**Mus musculus Scara5 (Scavenger receptor class A member 5)**

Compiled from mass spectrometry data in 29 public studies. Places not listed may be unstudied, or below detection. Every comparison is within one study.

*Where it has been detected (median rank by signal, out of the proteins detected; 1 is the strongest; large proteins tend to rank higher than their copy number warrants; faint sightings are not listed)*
* testis; #2000 of 7200 (5 studies, 1300 to 3900)
* aorta; #2100 of 4600 (2 studies, 1500 to 2700)
* skin; #1600 of 2600 (1 study)
* 3T3-L1 adipocytes; #2000 of 3000 (1 study)
* epididymal white adipose tissue; #3100 of 6700 (2 studies, 2700 to 3600)
* sciatic nerve; #3300 of 7000 (3 studies, 2400 to 4200)
* subcutaneous white adipose tissue; #3100 of 6100 (3 studies, 1300 to 3900)
* thoracic aorta; #3600 of 7900 (1 study)
* paw skin; #3400 of 6900 (2 studies, 3200 to 3500)
* adipose tissue; #3300 of 6500 (1 study)
* visceral adipose tissue; #4500 of 8700 (1 study)
* subcutaneous adipose tissue; #4700 of 8700 (1 study)
* diaphragm; #4200 of 6100 (1 study)
* gonadal adipose tissue; #4500 of 6400 (1 study)
* mammary xenograft tumor (Homo sapiens with Mus musculus); #5600 of 8300 (1 study)

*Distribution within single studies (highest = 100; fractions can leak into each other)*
* sciatic nerve 100, paw skin 55, dorsal root ganglion 14

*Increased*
* low-quality vs standard-quality feeder layer, medium at 16 h — conditioned medium of lethally irradiated mouse 3T3-J2 fibroblast feeder cells — 1.9× (n=3)
* DSS colitis day 10 vs healthy — decellularized extracellular matrix of colon from mice — 2.5× (n=5)
* zileuton vs vehicle gel, both with imiquimod — back skin of adult mice — 1.5× (n=6)
* cligosiban vs vehicle gel, both with imiquimod — back skin of adult mice — 1.7× (n=6)
* anti-IL-17RA antibody vs vehicle gel, both with imiquimod — back skin of adult mice — 1.6× (n=6)
* human aromatase overexpression (AROM+) vs wild type — testis of 11-month-old male mice — 2.6× (n=3)
* NHWD870 (4 mg/kg, 3 weeks) vs untreated — testis of six-week-old male C57 mice — 1.4× (n=3)

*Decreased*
* low-quality vs standard-quality feeder layer, medium at 6 h — conditioned medium of lethally irradiated mouse 3T3-J2 fibroblast feeder cells — 2.1× (n=3)
* day 21 vs day 7 of osteogenic differentiation — matrix vesicles isolated from extracellular matrix of MC3T3-E1 mouse osteoblast cultures — 2.4× (n=3)
* 14-week-old vs 4-week-old females — paw skin (dermis and epidermis) of C57BL/6J mice — 1.6× (n=4)
* imiquimod with vehicle gel vs vehicle gel only — back skin of adult mice — 2× (n=6)

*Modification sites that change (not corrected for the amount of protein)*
* S18 phosphorylation (Q8K299): BCNU and auranofin (2 h) vs untreated, both stimulated with insulin — 3T3-L1 adipocytes differentiated in culture from fibroblasts — 1.8× lower (n=4)
* S18 phosphorylation (Q8K299): dexamethasone vs untreated, both insulin-stimulated — mouse 3T3-L1 adipocytes differentiated in culture — 6.1× higher (n=4)
* S18 phosphorylation (Q8K299): dexamethasone vs untreated, both unstimulated — mouse 3T3-L1 adipocytes differentiated in culture — 6× higher (n=4)